Title: Venetoclax versus DMSO in human OVSAHO high-grade serous ovarian cancer cells (rows 1–220 of 440)

Venetoclax is a BH3-mimetic drug that binds the anti-apoptotic protein BCL2 and frees pro-apoptotic partners, lowering the threshold for mitochondrial apoptosis. OVSAHO high-grade serous ovarian cancer cells were treated for 72 hours with venetoclax at the concentration that halves growth, or with the solvent DMSO. Whole-cell proteomes were compared by label-free data-independent mass spectrometry.

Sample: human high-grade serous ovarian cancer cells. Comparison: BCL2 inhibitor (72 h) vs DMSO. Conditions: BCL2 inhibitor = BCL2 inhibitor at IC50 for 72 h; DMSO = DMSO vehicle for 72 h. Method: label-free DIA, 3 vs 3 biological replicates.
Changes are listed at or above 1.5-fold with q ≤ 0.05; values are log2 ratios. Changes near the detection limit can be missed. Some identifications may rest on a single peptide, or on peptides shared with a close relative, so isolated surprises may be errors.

Of 4604 proteins compared, 211 were higher and 229 lower in “BCL2 inhibitor” than in “DMSO”.

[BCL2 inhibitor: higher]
gene	log2 ratio	same direction in
ANO10	+4.5	3/3
NOL9	+4.5	3/3
S100P	+4.4	3/3
HMMR	+3.3	3/3
DXO	+3.3	2/2
ISG20L2	+3.2	2/2
FLAD1	+3.0	3/3
CDC27	+2.9	3/3
CDYL	+2.9	2/2
MAP2K5	+2.7	3/3
RAB5IF	+2.7	3/3
OCLN	+2.7	3/3
SORBS1	+2.6	3/3
FMOD	+2.6	3/3
UEVLD	+2.6	3/3
VPS53	+2.5	3/3
GDF15	+2.4	3/3
SIPA1	+2.3	3/3
STK39	+2.3	3/3
MICAL2	+2.2	3/3
NDUFA11	+2.2	3/3
NDEL1	+2.1	3/3
FN3KRP	+2.1	2/2
MTM1	+2.0	2/2
GPATCH8	+2.0	3/3
CP	+1.9	3/3
SYDE1	+1.9	2/2
PPARD	+1.9	3/3
SERPINF1	+1.9	3/3
TPM1	+1.9	3/3
CPB2	+1.8	3/3
RAB40C	+1.8	3/3
TBC1D2B	+1.8	2/2
AMY2A/AMY2B	+1.8	3/3
NF1	+1.8	3/3
RPS6KC1	+1.8	3/3
COL2A1	+1.8	3/3
LIG4	+1.8	3/3
FABP1	+1.7	3/3
ANKRD20A8P	+1.7	3/3
BRD9	+1.7	3/3
OGN	+1.7	3/3
CPS1	+1.7	3/3
FN1	+1.7	3/3
CPN1	+1.7	3/3
THBS4	+1.7	3/3
C3	+1.7	3/3
KIAA2013	+1.7	3/3
MAP1A	+1.6	3/3
CTH	+1.6	3/3
NDRG1	+1.6	3/3
C4A	+1.6	3/3
CLEC3B	+1.6	3/3
UBAC2	+1.6	3/3
IGLL5	+1.5	3/3
F10	+1.5	3/3
COL6A1	+1.5	3/3
VNN1	+1.5	3/3
TRIP11	+1.5	3/3
DUSP16	+1.5	3/3
GRB7	+1.5	3/3
MAGT1	+1.5	3/3
PCLO	+1.5	3/3
IGF2	+1.5	3/3
POSTN	+1.4	3/3
PGM2L1	+1.4	3/3
P4HA2	+1.4	3/3
COL3A1	+1.4	3/3
MTMR2	+1.4	3/3
PSMB2	+1.4	3/3
FBLN1	+1.4	3/3
THBS1	+1.4	3/3
PEX3	+1.4	3/3
EEF1A2	+1.4	3/3
SLC15A2	+1.4	3/3
COL1A1	+1.3	3/3
XRCC4	+1.3	2/2
MTR	+1.3	3/3
CEP55	+1.3	3/3
NNMT	+1.3	3/3
DAD1	+1.3	3/3
COMP	+1.3	3/3
IL1RAP	+1.3	2/2
HPCAL1	+1.3	3/3
LUM	+1.3	3/3
ACTR1A	+1.3	3/3
TCEAL3	+1.3	3/3
RNASEH2A	+1.3	3/3
ATP6V1H	+1.2	3/3
C1QTNF3	+1.2	3/3
PNPLA2	+1.2	3/3
CLGN	+1.2	3/3
TXNRD1	+1.2	3/3
HKDC1	+1.2	3/3
SHFL	+1.2	3/3
SQSTM1	+1.2	3/3

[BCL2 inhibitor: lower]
symbol	log2 ratio	same direction in
HLTF	-3.2	2/2
CRIP1	-3.0	3/3
MRPL40	-2.8	2/2
FBN2	-2.6	3/3
LIG1	-2.4	3/3
GBP1	-2.3	3/3
NDUFB7	-2.3	3/3
MFN2	-2.2	3/3
TOP2A	-2.0	3/3
MCMBP	-2.0	3/3
LSM14A	-1.9	3/3
SORL1	-1.9	2/2
MRPL48	-1.9	3/3
TTI1	-1.9	2/2
MKI67	-1.9	3/3
KIF11	-1.8	3/3
MCM2	-1.7	3/3
MRPL38	-1.7	3/3
PLPP3	-1.7	3/3
MTG2	-1.7	2/2
TEAD1	-1.7	2/2
MRPS6	-1.6	3/3
PRNP	-1.6	2/2
PODXL2	-1.6	2/2
CHD8	-1.6	3/3
MRPL41	-1.5	3/3
WDR17	-1.5	3/3
POLR2I	-1.5	3/3
UTP3	-1.4	2/2
CPD	-1.4	3/3
RSF1	-1.4	3/3
ZMYND8	-1.4	3/3
MRPS33	-1.4	3/3
TMEM100	-1.4	2/2
NOM1	-1.4	3/3
EMC6	-1.3	3/3
RRM2	-1.3	2/2
KIFC1	-1.3	3/3
TIMM10B	-1.3	3/3
SLC35E1	-1.3	3/3
MRPL13	-1.3	3/3
TIMM50	-1.3	3/3
VKORC1	-1.3	3/3
KEAP1	-1.3	3/3
PAX8	-1.3	3/3
MRPS31	-1.3	3/3
MRPS2	-1.3	3/3
POLRMT	-1.3	3/3
PBK	-1.3	3/3
CD320	-1.2	3/3
DNMT1	-1.2	3/3
HSPA1L	-1.2	3/3
HAX1	-1.2	3/3
MCM7	-1.2	3/3
FBXO7	-1.2	2/2
ZNF428	-1.2	3/3
VASN	-1.2	3/3
ABI2	-1.2	3/3
HAT1	-1.2	3/3
MCM4	-1.2	3/3
MRPL47	-1.2	3/3
NDUFS6	-1.1	3/3
MCM3	-1.1	3/3
DAP3	-1.1	3/3
CLNS1A	-1.1	3/3
WDR62	-1.1	3/3
NEU1	-1.0	3/3
CHD4	-1.0	3/3
KPNA2	-1.0	3/3
UBE2E2	-1.0	3/3
NDUFS7	-1.0	3/3
CELF1	-1.0	3/3
PCDH7	-1.0	3/3
MRPS16	-1.0	3/3
MRPL24	-1.0	3/3
SPC24	-1.0	3/3
BCAM	-1.0	3/3
IRF2BP2	-1.0	3/3
CRLF1	-1.0	3/3
MAGED1	-1.0	3/3
PDCL3	-1.0	3/3
K7EQG2	-1.0	2/2
SPON1	-1.0	3/3
NDUFV1	-1.0	3/3
DNAJC30	-1.0	2/2
SLC25A19	-1.0	3/3
NDUFS1	-1.0	3/3
MCM6	-0.9	3/3
DCAF7	-0.9	2/2
RRM1	-0.9	3/3
POLE3	-0.9	3/3
TMOD3	-0.9	3/3
UBTF	-0.9	3/3
TOP2B	-0.9	3/3
RING1	-0.9	3/3

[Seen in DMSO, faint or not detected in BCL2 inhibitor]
gene	replicates detected
MIDEAS	3/3
ZFP62	3/3
ATXN7L3B	3/3
NECAP1	3/3
MRPS18A	3/3
UBTD1	3/3
CCDC137	3/3
GPAA1	3/3
EMC7	3/3
ASF1B	3/3
PCK1	3/3
TMEM223	3/3
MRPS12	3/3
RNF126	3/3
BMP7	3/3
IGSF8	3/3
GLUL	3/3
CDK2AP1	3/3
CHCHD1	3/3
NEDD9	3/3
GINS4	3/3
UBE2T	3/3
GADD45GIP1	3/3
TREX1	3/3
MRFAP1	3/3
PLK1	3/3
SLC44A2	3/3
HMCES	3/3
PHF23	3/3

Proliferation and DNA replication proteins fall, including Ki-67, TOP2A, KIF11, MCM2 and DNA ligase 1, together with several mitochondrial ribosome subunits. The stress-induced cytokine GDF15 rises. Much of this signature is shared with other drugs that slow the growth of these cells, so it reflects growth arrest at least as much as BCL2 inhibition itself, and the vehicle controls came from two separate experimental runs.